## Effect of ryhB deletion on the anaerobic proteome of uropathogenic Escherichia coli CFT073

RyhB is a small regulatory RNA that pairs with mRNAs to reduce synthesis of iron-containing proteins when iron is limiting. Its own transcription is repressed by the iron-bound Fur regulator. A ryhB deletion mutant of the uropathogenic strain CFT073 was compared with the wild type during anaerobic growth in iron-sufficient glucose minimal medium, where RyhB is normally expected to be scarce.

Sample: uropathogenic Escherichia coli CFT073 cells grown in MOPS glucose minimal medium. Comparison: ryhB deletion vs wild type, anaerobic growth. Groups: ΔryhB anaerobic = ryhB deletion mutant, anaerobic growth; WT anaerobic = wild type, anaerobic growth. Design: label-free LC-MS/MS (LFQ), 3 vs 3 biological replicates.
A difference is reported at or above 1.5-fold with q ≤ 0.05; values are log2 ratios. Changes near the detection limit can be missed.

Of 2641 proteins compared, 1 was higher and 8 lower in “ΔryhB anaerobic” than in “WT anaerobic”.

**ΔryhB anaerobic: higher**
c3655 (Antigen 43): +1.1, 3/3 agree.

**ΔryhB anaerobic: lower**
manZ (PTS system mannose-specific EIID component): -3.4, 3/3 agree; fbaB (Fructose-bisphosphate aldolase class 1): -2.6, 3/3 agree; yggX (Probable Fe(2+)-trafficking protein): -2.4, 3/3 agree; manY (PTS system mannose-specific EIIC component): -2.3, 3/3 agree; chuS (Putative heme/hemoglobin transport protein): -1.7, 3/3 agree; btuB (Vitamin B12 transporter BtuB): -1.4, 3/3 agree; fabA (3-hydroxydecanoyl-[acyl-carrier-protein] dehydratase): -1.3, 3/3 agree; aceA (Isocitrate lyase): -1.2, 3/3 agree.

Few proteins change, in keeping with RyhB being largely repressed under iron-sufficient conditions. The decreases include the mannose PTS components ManY and ManZ, the class I aldolase FbaB and the iron-trafficking protein YggX, and they are also seen in the fur ryhB double mutant. Because they go down rather than up, they are probably not direct RyhB repression targets.